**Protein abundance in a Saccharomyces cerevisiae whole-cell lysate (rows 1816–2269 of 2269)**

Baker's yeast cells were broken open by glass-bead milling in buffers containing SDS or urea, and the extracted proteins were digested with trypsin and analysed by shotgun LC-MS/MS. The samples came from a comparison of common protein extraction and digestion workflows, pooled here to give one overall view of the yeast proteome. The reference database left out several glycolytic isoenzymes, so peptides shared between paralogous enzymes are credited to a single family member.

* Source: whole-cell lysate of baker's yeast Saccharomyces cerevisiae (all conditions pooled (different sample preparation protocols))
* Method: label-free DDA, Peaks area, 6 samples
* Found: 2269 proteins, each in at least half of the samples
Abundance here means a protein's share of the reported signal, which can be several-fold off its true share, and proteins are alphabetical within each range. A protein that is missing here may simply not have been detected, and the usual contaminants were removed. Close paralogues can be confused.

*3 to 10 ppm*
* AAH1 – Adenine deaminase [P53909]
* AIM39 – Altered inheritance of mitochondria protein 39, mitochondrial [Q08223]
* AIM46 – Altered inheritance of mitochondria protein 46, mitochondrial [P38885]
* ALE1 – Lysophospholipid acyltransferase [Q08548]
* APM1 – AP-1 complex subunit mu-1-I [Q00776]
* ARF3 – ADP-ribosylation factor 3 [P40994]
* ARP5 – Actin-related protein 5 [P53946]
* BEM1 – Bud emergence protein 1 [P29366]
* BRE5 – UBP3-associated protein BRE5 [P53741]
* BUD32 – EKC/KEOPS complex subunit BUD32 [P53323]
* CBP4 – Assembly factor CBP4 [P37267]
* CDC14 – Tyrosine-protein phosphatase CDC14 [Q00684]
* CDC24 – Cell division control protein 24 [P11433]
* CET1 – mRNA-capping enzyme subunit beta [O13297]
* CMK1 – Calcium/calmodulin-dependent protein kinase I [P27466]
* COA1 – Cytochrome c oxidase assembly factor 1 [P40452]
* COQ11 – MIOREX complex component 2 [Q05892]
* CPR2 – Peptidyl-prolyl cis-trans isomerase B [P23285]
* CTF4 – DNA polymerase alpha-binding protein [Q01454]
* CWH41 – Mannosyl-oligosaccharide glucosidase [P53008]
* DAP2 – Dipeptidyl aminopeptidase B [P18962]
* DCP2 – m7GpppN-mRNA hydrolase [P53550]
* ELP4 – Elongator complex protein 4 [Q02884]
* EMC4 – ER membrane protein complex subunit 4 [P53073]
* EMP47 – Protein EMP47 [P43555]
* FSH2 – Family of serine hydrolases 2 [Q05015]
* GAD1 – Glutamate decarboxylase [Q04792]
* GAL83 – SNF1 protein kinase subunit beta-3 [Q04739]
* GDH3 – NADP-specific glutamate dehydrogenase 2 [P39708]
* GGA1 – ADP-ribosylation factor-binding protein GGA1 [Q06336]
* GID7 – GID complex subunit 7 [P25569]
* GIN4 – Serine/threonine-protein kinase GIN4 [Q12263]
* HIS2 – Histidinol-phosphatase [P38635]
* HSF1 – Heat shock transcription factor [P10961]
* IBA57 – Iron-sulfur cluster assembly factor IBA57, mitochondrial [P47158]
* IRR1 – Cohesin subunit SCC3 [P40541]
* KTI12 – Protein KTI12 [P34253]
* KTR4 – Probable mannosyltransferase KTR4 [P38131]
* LAS17 – Proline-rich protein LAS17 [Q12446]
* LEC1 – PX domain-containing protein LEC1 [Q06839]
* MCM2 – DNA replication licensing factor MCM2 [P29469]
* MCM7 – DNA replication licensing factor MCM7 [P38132]
* MDR1 – GTPase-activating protein GYP2 [P53258]
* MET18 – DNA repair/transcription protein MET18/MMS19 [P40469]
* MEX67 – mRNA export factor MEX67 [Q99257]
* MIX14 – Mitochondrial intermembrane space cysteine motif-containing protein MIX14 [Q04341]
* MRN1 – RNA-binding protein MRN1 [Q08925]
* MRPL17 – Large ribosomal subunit protein mL46 [P36528]
* MRPL24 – Large ribosomal subunit protein bL28m [P36525]
* MRX3 – MIOREX complex component 3 [P38172]
* MSE1 – Glutamate--tRNA ligase, mitochondrial [P48525]
* MSO1 – Protein MSO1 [P53604]
* MSW1 – Tryptophan--tRNA ligase, mitochondrial [P04803]
* MYO3 – Myosin-3 [P36006]
* NAM2 – Leucine--tRNA ligase, mitochondrial [P11325]
* NAT2 – Putative N-terminal acetyltransferase 2 [P37293]
* NAT5 – N-alpha-acetyltransferase NAT5 [Q08689]
* NMD2 – Nonsense-mediated mRNA decay protein 2 [P38798]
* NMD5 – Nonsense-mediated mRNA decay protein 5 [P46970]
* NPL6 – Chromatin structure-remodeling complex subunit RSC7 [P32832]
* NPP1 – Ectonucleotide pyrophosphatase/phosphodiesterase 1 [P25353]
* NSA1 – Ribosome biogenesis protein NSA1 [P53136]
* NUP49 – Nucleoporin NUP49/NSP49 [Q02199]
* NUP84 – Nucleoporin NUP84 [P52891]
* NUP85 – Nucleoporin NUP85 [P46673]
* PAP1 – Poly(A) polymerase [P29468]
* PDR1 – Transcription factor PDR1 [P12383]
* PHO11 – Acid phosphatase PHO11 [P35842]
* PHO81 – Phosphate system positive regulatory protein PHO81 [P17442]
* POL5 – rDNA transcriptional regulator POL5 [P39985]
* POM152 – Nucleoporin POM152 [P39685]
* PRM8 – Pheromone-regulated membrane protein 8 [P53174]
* PUF3 – mRNA-binding protein PUF3 [Q07807]
* PUS4 – tRNA pseudouridine synthase 4 [P48567]
* PWP2 – Periodic tryptophan protein 2 [P25635]
* RAM2 – Protein farnesyltransferase/geranylgeranyltransferase type-1 subunit alpha [P29703]
* RCF2 – Respiratory supercomplex factor 2, mitochondrial [P53721]
* REP1 – Partitioning protein REP1 [P03871]
* REX2 – Oligoribonuclease, mitochondrial [P54964]
* RFC2 – Replication factor C subunit 2 [P40348]
* RFC3 – Replication factor C subunit 3 [P38629]
* RHB1 – GTP-binding protein RHB1 [P25378]
* RIM2 – Mitochondrial pyrimidine nucleotide transporter RIM2 [P38127]
* RNY1 – Ribonuclease T2-like [Q02933]
* RPC37 – DNA-directed RNA polymerase III subunit RPC5 [P36121]
* RPC82 – DNA-directed RNA polymerase III subunit RPC3 [P32349]
* RPO31 – DNA-directed RNA polymerase III subunit RPC1 [P04051]
* RRP6 – Exosome complex exonuclease RRP6 [Q12149]
* SAP155 – SIT4-associating protein SAP155 [P43612]
* SDO1 – Ribosome maturation protein SDO1 [Q07953]
* SEC11 – Signal peptidase complex catalytic subunit SEC11 [P15367]
* SEC8 – Exocyst complex component SEC8 [P32855]
* SED4 – Putative guanine nucleotide-exchange factor SED4 [P25365]
* SGT1 – Protein SGT1 [Q08446]
* SHE3 – SWI5-dependent HO expression protein 3 [P38272]
* SIF2 – SIR4-interacting protein SIF2 [P38262]
* SLM5 – Asparagine--tRNA ligase, mitochondrial [P25345]
* SMM1 – tRNA-dihydrouridine(20) synthase [NAD(P)+] [P53720]
* SNX3 – Sorting nexin-3 [Q08826]
* SNX4 – Sorting nexin-4 [P47057]
* SNZ3 – Probable pyridoxal 5'-phosphate synthase subunit SNZ3 [P43545]
* SPT8 – SAGA complex subunit SPT8 [P38915]
* SSU72 – RNA polymerase II subunit A C-terminal domain phosphatase SSU72 [P53538]
* STE50 – Protein STE50 [P25344]
* STV1 – V-type proton ATPase subunit a, Golgi isoform [P37296]
* SUA7 – Transcription initiation factor IIB [P29055]
* SWI3 – SWI/SNF complex subunit SWI3 [P32591]
* TFC7 – Transcription factor tau 55 kDa subunit [Q12415]
* TFG2 – Transcription initiation factor IIF subunit beta [P41896]
* THO1 – Protein THO1 [P40040]
* THO2 – THO complex subunit 2 [P53552]
* TIM54 – Mitochondrial import inner membrane translocase subunit TIM54 [P47045]
* TMA16 – Translation machinery-associated protein 16 [Q08687]
* TMA64 – Translation machinery-associated protein 64 [Q04600]
* TOM1 – E3 ubiquitin-protein ligase TOM1 [Q03280]
* TOM71 – Protein TOM71 [P38825]
* TPK1 – cAMP-dependent protein kinase type 1 [P06244]
* TRA1 – SAGA complex/NuA4 acetyltransferase complex subunit TRA1 [P38811]
* TRM5 – tRNA (guanine(37)-N(1))-methyltransferase [P38793]
* TRS31 – Trafficking protein particle complex subunit 31 [Q03337]
* TY2B-C – Transposon Ty2-C Gag-Pol polyprotein [P25384]
* UBP14 – Ubiquitin carboxyl-terminal hydrolase 14 [P38237]
* UBR1 – E3 ubiquitin-protein ligase UBR1 [P19812]
* UBX5 – UBX domain-containing protein 5 [Q06682]
* VAC14 – Vacuole morphology and inheritance protein 14 [Q06708]
* VMA22 – Vacuolar ATPase assembly protein VMA22 [P38784]
* VMS1 – tRNA endonuclease VMS1 [Q04311]
* YBR137W – UPF0303 protein YBR137W [P38276]
* YGR017W – Uncharacterized protein YGR017W [P53210]
* YIP5 – Protein YIP5 [P53108]
* YJR142W – Uncharacterized protein YJR142W [P47173]
* YKL091C – CRAL-TRIO domain-containing protein YKL091C [P33324]
* YKR070W – Mitochondrial hydrolase YKR070W [P36151]
* YNL040W – Putative alanyl-tRNA editing protein alaX [P53960]
* YNL108C – Uncharacterized protein YNL108C [P53929]
* YPR114W – Uncharacterized TLC domain-containing protein YPR114W [Q06107]
* YRB2 – Ran-specific GTPase-activating protein 2 [P40517]
* ZRT3 – Zinc-regulated transporter 3 [P34240]

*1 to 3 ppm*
* AAC1 – ADP,ATP carrier protein 1 [P04710]
* AAT1 – Aspartate aminotransferase, mitochondrial [Q01802]
* ABP140 – tRNA(Thr) (cytosine(32)-N(3))-methyltransferase [Q08641]
* ACL4 – Assembly chaperone of RPL4 [Q03771]
* AGE2 – ADP-ribosylation factor GTPase-activating protein effector protein 2 [P40529]
* AIM21 – Altered inheritance of mitochondria protein 21 [P40563]
* AKL1 – Serine/threonine-protein kinase AKL1 [P38080]
* APL5 – AP-3 complex subunit delta [Q08951]
* APM4 – AP-2 complex subunit mu [Q99186]
* APS3 – AP-3 complex subunit sigma [P47064]
* ARA2 – D-arabinose 1-dehydrogenase [Q04212]
* ARO10 – Transaminated amino acid decarboxylase [Q06408]
* ARP4 – Actin-related protein 4 [P80428]
* ATG1 – Serine/threonine-protein kinase ATG1 [P53104]
* ATG20 – Autophagy-related protein 20 [Q07528]
* ATG8 – Autophagy-related protein 8 [P38182]
* ATH1 – Periplasmic acid trehalase ATH1 [P48016]
* ATM1 – Iron-sulfur clusters transporter ATM1, mitochondrial [P40416]
* ATP10 – Mitochondrial ATPase complex subunit ATP10 [P18496]
* ATP12 – Protein ATP12, mitochondrial [P22135]
* ATP23 – Mitochondrial inner membrane protease ATP23 [P53722]
* AZF1 – Transcription factor AZF1 [P41696]
* BCS1 – Mitochondrial chaperone BCS1 [P32839]
* BFR2 – Protein BFR2 [Q06631]
* BNI4 – Protein BNI4 [P53858]
* BRE1 – E3 ubiquitin-protein ligase BRE1 [Q07457]
* BUD17 – Putative pyridoxal kinase BUD17 [P53727]
* CAT8 – Regulatory protein CAT8 [P39113]
* CCS1 – Superoxide dismutase 1 copper chaperone [P40202]
* CDC25 – Cell division control protein 25 [P04821]
* CHD1 – Chromo domain-containing protein 1 [P32657]
* CIA1 – Cytosolic iron-sulfur protein assembly protein 1 [Q05583]
* CLA4 – Serine/threonine-protein kinase CLA4 [P48562]
* COG3 – Conserved oligomeric Golgi complex subunit 3 [P40094]
* COQ9 – Ubiquinone biosynthesis protein COQ9, mitochondrial [Q05779]
* COX11 – Cytochrome c oxidase assembly protein COX11, mitochondrial [P19516]
* CYC7 – Cytochrome c isoform 2 [P00045]
* DBP10 – ATP-dependent RNA helicase DBP10 [Q12389]
* DET1 – Broad-range acid phosphatase DET1 [Q99288]
* DFM1 – DER1-like family member protein 1 [Q12743]
* DIP2 – U3 small nucleolar RNA-associated protein 12 [Q12220]
* DMA2 – E3 ubiquitin-protein ligase DMA2 [P53924]
* DPH2 – 2-(3-amino-3-carboxypropyl)histidine synthase subunit 2 [P32461]
* DRE2 – Fe-S cluster assembly protein DRE2 [P36152]
* DUF1 – DUB-associated factor 1 [Q99247]
* DUR1,2 – Urea amidolyase [P32528]
* EAF3 – Chromatin modification-related protein EAF3 [Q12432]
* ECI1 – 3,2-trans-enoyl-CoA isomerase [Q05871]
* EFG1 – rRNA-processing protein EFG1 [Q3E705]
* EGH1 – Ergosteryl-beta-glucosidase [P40566]
* EMA19 – Efficient mitochondria targeting-associated protein 19 [Q12155]
* ESF1 – Pre-rRNA-processing protein ESF1 [Q06344]
* EXO70 – Exocyst complex component EXO70 [P19658]
* EXO84 – Exocyst complex component EXO84 [P38261]
* FAD1 – Flavin adenine dinucleotide synthase [P38913]
* FAR8 – Factor arrest protein 8 [Q05040]
* FCY2 – Purine-cytosine permease FCY2 [P17064]
* FIP1 – Pre-mRNA polyadenylation factor FIP1 [P45976]
* FLC2 – Flavin carrier protein 2 [P39719]
* FMN1 – Riboflavin kinase [Q03778]
* FOL3 – Dihydrofolate synthetase [Q12676]
* FUB1 – Silencing boundary-establishment protein FUB1 [P25659]
* GAL11 – Mediator of RNA polymerase II transcription subunit 15 [P19659]
* GCD14 – tRNA (adenine(58)-N(1))-methyltransferase catalytic subunit TRM61 [P46959]
* GEP4 – Phosphatidylglycerophosphatase GEP4, mitochondrial [P38812]
* GID8 – GID complex subunit 8 [P40208]
* GIM4 – Prefoldin subunit 2 [P40005]
* GLE2 – mRNA export factor GLE2 [P40066]
* GLO4 – Hydroxyacylglutathione hydrolase, mitochondrial [Q12320]
* GPA1 – Guanine nucleotide-binding protein alpha-1 subunit [P08539]
* GPI17 – GPI transamidase component GPI17 [Q04080]
* GRX4 – Monothiol glutaredoxin-4 [P32642]
* GTS1 – Protein GTS1 [P40956]
* GYP7 – GTPase-activating protein GYP7 [P48365]
* HCS1 – DNA polymerase alpha-associated DNA helicase A [P34243]
* HER1 – HMG2-induced ER-remodeling protein 1 [Q12276]
* HNT2 – Bis(5'-adenosyl)-triphosphatase [P49775]
* HOC1 – Putative glycosyltransferase HOC1 [P47124]
* IES6 – Chromatin-remodeling complex subunit IES6 [P32617]
* IMA2 – Oligo-1,6-glucosidase IMA2 [Q08295]
* IMD4 – Inosine-5'-monophosphate dehydrogenase 4 [P50094]
* IMG2 – Large ribosomal subunit protein mL49 [P25642]
* IOC3 – ISWI one complex protein 3 [P43596]
* ISC1 – Inositol phosphosphingolipids phospholipase C [P40015]
* IST1 – Vacuolar protein sorting-associated protein IST1 [P53843]
* JAC1 – J-type co-chaperone JAC1, mitochondrial [P53193]
* KEL3 – Kelch repeat-containing protein 3 [Q08979]
* KRE5 – Killer toxin-resistance protein 5 [P22023]
* LCL2 – Long chronological lifespan protein 2 [Q08045]
* LNP1 – Endoplasmic reticulum junction formation protein lunapark [P38878]
* LSM4 – LSM complex subunit LSM4 [P40070]
* MAM3 – Protein MAM3 [Q12296]
* MCD4 – GPI ethanolamine phosphate transferase 1 [P36051]
* MCM4 – DNA replication licensing factor MCM4 [P30665]
* MCM5 – Minichromosome maintenance protein 5 [P29496]
* MLP1 – Protein MLP1 [Q02455]
* MNL2 – Putative endoplasmic reticulum mannosidase MNL2 [Q12205]
* MON2 – Protein MON2 [P48563]
* MPD1 – Protein disulfide-isomerase MPD1 [Q12404]
* MPP10 – U3 small nucleolar RNA-associated protein MPP10 [P47083]
* MRM1 – rRNA methyltransferase 1, mitochondrial [P25270]
* MRPL25 – Large ribosomal subunit protein mL59 [P23369]
* MRPL36 – Large ribosomal subunit protein bL31m [P36531]
* MRPS17 – Small ribosomal subunit protein uS17m [Q03246]
* MRS4 – Mitochondrial RNA-splicing protein MRS4 [P23500]
* MRX9 – MIOREX complex component 9 [Q07349]
* MSC3 – Meiotic sister-chromatid recombination protein 3 [Q05812]
* MSH2 – DNA mismatch repair protein MSH2 [P25847]
* MTF2 – Mitochondrial translation factor 2 [P10849]
* NAS2 – Probable 26S proteasome regulatory subunit p27 [P40555]
* NOG2 – Nucleolar GTP-binding protein 2 [P53742]
* NPY1 – NAD-capped RNA hydrolase NPY1 [P53164]
* NUP157 – Nucleoporin NUP157 [P40064]
* NUP188 – Nucleoporin NUP188 [P52593]
* NUP53 – Nucleoporin NUP53 [Q03790]
* NUP60 – Nucleoporin NUP60 [P39705]
* NUP82 – Nucleoporin NUP82 [P40368]
* NVJ2 – Nucleus-vacuole junction protein 2 [Q06833]
* OCA5 – Oxidant-induced cell-cycle arrest protein 5 [P38738]
* OYE3 – NADPH dehydrogenase 3 [P41816]
* PAM1 – Protein PAM1 [P37304]
* PDR5 – Pleiotropic ABC efflux transporter of multiple drugs [P33302]
* PET112 – Glutamyl-tRNA(Gln) amidotransferase subunit B, mitochondrial [P33893]
* PEX25 – Peroxisomal membrane protein PEX25 [Q02969]
* PEX3 – Peroxisomal biogenesis factor 3 [P28795]
* PEX30 – Peroxisomal membrane protein PEX30 [Q06169]
* PFK26 – 6-phosphofructo-2-kinase 1 [P40433]
* PHA2 – Probable prephenate dehydratase [P32452]
* PIH1 – Protein interacting with Hsp90 1 [P38768]
* PIK1 – Phosphatidylinositol 4-kinase PIK1 [P39104]
* PIN4 – RNA-binding protein PIN4 [P34217]
* PMU1 – Probable phosphoglycerate mutase PMU1 [P36069]
* POA1 – ADP-ribose 1''-phosphate phosphatase [P38218]
* POL12 – DNA polymerase alpha subunit B [P38121]
* POL3 – DNA polymerase delta catalytic subunit [P15436]
* POL31 – DNA polymerase delta small subunit [P46957]
* PPZ2 – Serine/threonine-protein phosphatase PP-Z2 [P33329]
* PRS4 – Ribose-phosphate pyrophosphokinase 4 [P38063]
* PRY2 – Protein PRY2 [P36110]
* PSP1 – Protein PSP1 [P50896]
* PTC1 – Protein phosphatase 2C homolog 1 [P35182]
* PTK2 – Serine/threonine-protein kinase PTK2/STK2 [P47116]
* PUF4 – Pumilio homology domain family member 4 [P25339]
* PUS7 – Multisubstrate pseudouridine synthase 7 [Q08647]
* RAI1 – Decapping nuclease RAI1 [P53063]
* RAT1 – 5'-3' exoribonuclease 2 [Q02792]
* RAV1 – Regulator of V-ATPase in vacuolar membrane protein 1 [P47104]
* RBK1 – Ribokinase [P25332]
* REG1 – Resistance to glucose repression protein 1 [Q00816]
* RGD1 – RHO GTPase-activating protein RGD1 [P38339]
* RHO2 – GTP-binding protein RHO2 [P06781]
* RIB1 – GTP cyclohydrolase-2 [P38066]
* RNA15 – mRNA 3'-end-processing protein RNA15 [P25299]
* RNH70 – RNA exonuclease 1 [P53331]
* ROK1 – ATP-dependent RNA helicase ROK1 [P45818]
* RPA43 – DNA-directed RNA polymerase I subunit RPA43 [P46669]
* RPB3 – DNA-directed RNA polymerase II subunit RPB3 [P16370]
* RPB7 – DNA-directed RNA polymerase II subunit RPB7 [P34087]
* RRP42 – Exosome complex component RRP42 [Q12277]
* RRP7 – Ribosomal RNA-processing protein 7 [P25368]
* RSC2 – Chromatin structure-remodeling complex subunit RSC2 [Q06488]
* RSC3 – Chromatin structure-remodeling complex protein RSC3 [Q06639]
* RSM27 – Small ribosomal subunit protein mS33 [P53305]
* RSN1 – Uncharacterized protein RSN1 [Q03516]
* RTK1 – Probable serine/threonine-protein kinase RTK1 [Q12100]
* SAP190 – SIT4-associating protein SAP190 [P36123]
* SCJ1 – DnaJ-related protein SCJ1 [P25303]
* SCP1 – Transgelin [Q08873]
* SDA1 – Protein SDA1 [P53313]
* SEC22 – Protein transport protein SEC22 [P22214]
* SEC39 – Protein transport protein SEC39 [Q12745]
* SED5 – Integral membrane protein SED5 [Q01590]
* SFH1 – Chromatin structure-remodeling complex subunit SFH1 [Q06168]
* SGM1 – Protein SGM1 [P47166]
* SHE4 – SWI5-dependent HO expression protein 4 [P51534]
* SHY1 – Cytochrome oxidase assembly protein SHY1 [P53266]
* SIC1 – Protein SIC1 [P38634]
* SMC1 – Structural maintenance of chromosomes protein 1 [P32908]
* SMY1 – Kinesin-related protein SMY1 [P32364]
* SNQ2 – Protein SNQ2 [P32568]
* SPT7 – SAGA complex subunit SPT7 [P35177]
* SRC1 – Inner nuclear membrane protein SRC1 [Q03707]
* SRP102 – Signal recognition particle receptor subunit beta [P36057]
* SUM1 – Suppressor of mar1-1 protein [P46676]
* SWA2 – Auxilin-like clathrin uncoating factor SWA2 [Q06677]
* TAF10 – SAGA complex/transcription factor TFIID complex subunit TAF10 [Q12030]
* TAF6 – SAGA complex/transcription factor TFIID complex subunit TAF6 [P53040]
* TAH18 – NADPH-dependent diflavin oxidoreductase 1 [Q12181]
* TBF1 – Protein TBF1 [Q02457]
* TFC4 – Transcription factor tau 131 kDa subunit [P33339]
* THI6 – Thiamine biosynthetic bifunctional enzyme [P41835]
* TIF4632 – Eukaryotic initiation factor 4F subunit p130 [P39936]
* TMC1 – AN1-type zinc finger protein TMC1 [Q08422]
* TRM11 – tRNA (guanine(10)-N(2))-methyltransferase [Q12463]
* TRM2 – tRNA (uracil(54)-C(5))-methyltransferase [P33753]
* TRM82 – tRNA (guanine-N(7)-)-methyltransferase non-catalytic subunit TRM82 [Q03774]
* TRM9 – tRNA (carboxymethyluridine(34)-5-O)-methyltransferase [P49957]
* TSC10 – 3-ketodihydrosphingosine reductase TSC10 [P38342]
* UBC5 – Ubiquitin-conjugating enzyme E2-16 kDa [P15732]
* UBC6 – Ubiquitin-conjugating enzyme E2 6 [P33296]
* UBC9 – SUMO-conjugating enzyme UBC9 [P50623]
* UBP15 – Ubiquitin carboxyl-terminal hydrolase 15 [P50101]
* UBX3 – UBX domain-containing protein 3 [Q12229]
* URB2 – Nucleolar pre-ribosomal-associated protein 2 [P47108]
* UTP20 – U3 small nucleolar RNA-associated protein 20 [P35194]
* UTP4 – U3 small nucleolar RNA-associated protein 4 [Q06679]
* VHS2 – Protein VHS2 [P40463]
* VHS3 – Phosphopantothenoylcysteine decarboxylase subunit VHS3 [Q08438]
* VID22 – Vacuolar import and degradation protein 22 [Q05934]
* VID30 – GID complex subunit 1 [P53076]
* VPS17 – Vacuolar protein sorting-associated protein 17 [P32913]
* VPS45 – Vacuolar protein sorting-associated protein 45 [P38932]
* VPS5 – Vacuolar protein sorting-associated protein 5 [Q92331]
* VPS54 – Vacuolar protein sorting-associated protein 54 [Q12071]
* VTA1 – Vacuolar protein sorting-associated protein VTA1 [Q06263]
* VTC3 – Vacuolar transporter chaperone 3 complex subunit 3 [Q02725]
* WHI4 – Protein WHI4 [Q07655]
* YAK1 – Dual specificity protein kinase YAK1 [P14680]
* YBR255C-A – Uncharacterized protein YBR255C-A [Q3E776]
* YCK3 – Casein kinase I homolog 3 [P39962]
* YDR381C-A – Uncharacterized mitochondrial outer membrane protein YDR381C-A [Q3E6R5]
* YGR111W – Uncharacterized protein YGR111W [P53265]
* YGR117C – Uncharacterized protein YGR117C [P53270]
* YGR122W – Uncharacterized protein YGR122W [P53272]
* YJL213W – Uncharacterized protein YJL213W [P40896]
* YLR419W – Putative ATP-dependent RNA helicase YLR419W [Q06698]
* YMC2 – Carrier protein YMC2, mitochondrial [P38087]
* YMR209C – Uncharacterized protein YMR209C [Q03648]
* YPK2 – Serine/threonine-protein kinase YPK2/YKR2 [P18961]
* YPR089W – Dilute domain-containing protein YPR089W [O13585]
* YRA2 – RNA annealing protein YRA2 [P36036]

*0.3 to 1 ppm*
* ABD1 – mRNA cap guanine-N(7) methyltransferase [P32783]
* ALG1 – Chitobiosyldiphosphodolichol beta-mannosyltransferase [P16661]
* ALG6 – Dolichyl pyrophosphate Man9GlcNAc2 alpha-1,3-glucosyltransferase [Q12001]
* ANR2 – Uncharacterized protein ANR2 [P36090]
* ANT1 – Peroxisomal adenine nucleotide transporter 1 [Q06497]
* BNA7 – Kynurenine formamidase [Q04066]
* BNI5 – Bud neck protein 5 [P53890]
* BRR2 – Pre-mRNA-splicing helicase BRR2 [P32639]
* CBK1 – Serine/threonine-protein kinase CBK1 [P53894]
* CCE1 – Cruciform cutting endonuclease 1, mitochondrial [Q03702]
* DAL3 – Ureidoglycolate lyase [P32459]
* DBP7 – ATP-dependent RNA helicase DBP7 [P36120]
* DPH6 – Diphthine--ammonia ligase [Q12429]
* EMP70 – Transmembrane 9 superfamily member 1 [P32802]
* ENP2 – Ribosome biogenesis protein ENP2 [P48234]
* FCP1 – RNA polymerase II subunit A C-terminal domain phosphatase [Q03254]
* GDE1 – Glycerophosphocholine phosphodiesterase GDE1 [Q02979]
* GIM3 – Prefoldin subunit 4 [P53900]
* HOS3 – Histone deacetylase HOS3 [Q02959]
* IMA5 – Oligo-1,6-glucosidase IMA5 [P40884]
* IRC21 – Increased recombination centers protein 21 [Q04772]
* KIN1 – Serine/threonine protein kinase KIN1 [P13185]
* MAD1 – Spindle assembly checkpoint component MAD1 [P40957]
* MDL1 – ATP-dependent permease MDL1, mitochondrial [P33310]
* MOT1 – TATA-binding protein-associated factor MOT1 [P32333]
* MSR1 – Arginine--tRNA ligase, mitochondrial [P38714]
* MUD2 – Splicing factor MUD2 [P36084]
* MYO4 – Myosin-4 [P32492]
* NMA1 – Nicotinamide/nicotinic acid mononucleotide adenylyltransferase 1 [Q06178]
* NMA2 – Nicotinamide/nicotinic acid mononucleotide adenylyltransferase 2 [P53204]
* NOB1 – 20S-pre-rRNA D-site endonuclease NOB1 [Q08444]
* NUP1 – Nucleoporin NUP1 [P20676]
* OSH6 – Oxysterol-binding protein homolog 6 [Q02201]
* PAN2 – PAN2-PAN3 deadenylation complex catalytic subunit PAN2 [P53010]
* PAN3 – PAN2-PAN3 deadenylation complex subunit PAN3 [P36102]
* PCF11 – Protein PCF11 [P39081]
* PDS5 – Sister chromatid cohesion protein PDS5 [Q04264]
* PEX1 – Peroxisomal ATPase PEX1 [P24004]
* PGS1 – CDP-diacylglycerol--glycerol-3-phosphate 3-phosphatidyltransferase [P25578]
* PKC1 – Protein kinase C-like 1 [P24583]
* PNO1 – Pre-rRNA-processing protein PNO1 [Q99216]
* POL1 – DNA polymerase alpha catalytic subunit A [P13382]
* POM34 – Nucleoporin POM34 [Q12445]
* PPZ1 – Serine/threonine-protein phosphatase PP-Z1 [P26570]
* QRI7 – tRNA N6-adenosine threonylcarbamoyltransferase, mitochondrial [P43122]
* RGD2 – Rho-GTPase-activating protein RGD2 [P43556]
* RSE1 – Pre-mRNA-splicing factor RSE1 [Q04693]
* SDT1 – Suppressor of disruption of TFIIS [P53078]
* SEA4 – SEH-associated protein 4 [P38164]
* SEC3 – Exocyst complex component SEC3 [P33332]
* SEC5 – Exocyst complex component SEC5 [P89102]
* SEC9 – Protein transport protein SEC9 [P40357]
* SIN4 – Mediator of RNA polymerase II transcription subunit 16 [P32259]
* SIP2 – SNF1 protein kinase subunit beta-2 [P34164]
* SIR4 – Regulatory protein SIR4 [P11978]
* SMC2 – Structural maintenance of chromosomes protein 2 [P38989]
* SOF1 – Protein SOF1 [P33750]
* SPA2 – Protein SPA2 [P23201]
* SRB2 – Mediator of RNA polymerase II transcription subunit 20 [P34162]
* STU2 – Protein STU2 [P46675]
* SWI1 – SWI/SNF chromatin-remodeling complex subunit SWI1 [P09547]
* TCD1 – tRNA threonylcarbamoyladenosine dehydratase 1 [P38756]
* TFB3 – RNA polymerase II transcription factor B subunit 3 [Q03290]
* TOA2 – Transcription initiation factor IIA subunit 2 [P32774]
* TOR2 – Serine/threonine-protein kinase TOR2 [P32600]
* TUB4 – Tubulin gamma chain [P53378]
* UBP10 – Ubiquitin carboxyl-terminal hydrolase 10 [P53874]
* USO1 – Intracellular protein transport protein USO1 [P25386]
* UTP21 – U3 small nucleolar RNA-associated protein 21 [Q06078]
* VPS74 – Vacuolar protein sorting-associated protein 74 [Q06385]
* YDR262W – FAS1 domain-containing protein YDR262W [Q12331]
* YJL045W – Succinate dehydrogenase [ubiquinone] flavoprotein subunit 2, mitochondrial [P47052]
* YKL069W – Free methionine-R-sulfoxide reductase [P36088]
* YLR001C – FAS1 domain-containing protein YLR001C [Q07895]

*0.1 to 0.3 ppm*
* GAA1 – GPI transamidase component GAA1 [P39012]
* LOS1 – Exportin-T [P33418]
* MDV1 – Mitochondrial division protein 1 [P47025]
* PAL1 – Protein PAL1 [Q05518]
* ROY1 – Non-SCF-type F-box protein ROY1 [Q04847]
* RPC53 – DNA-directed RNA polymerase III subunit RPC4 [P25441]
* SNF5 – SWI/SNF chromatin-remodeling complex subunit SNF5 [P18480]
* THI80 – Thiamine pyrophosphokinase [P35202]
* UBP12 – Ubiquitin carboxyl-terminal hydrolase 12 [P39538]
* YNL035C – Uncharacterized WD repeat-containing protein YNL035C [P53962]

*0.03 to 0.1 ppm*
* CYR1 – Adenylate cyclase [P08678]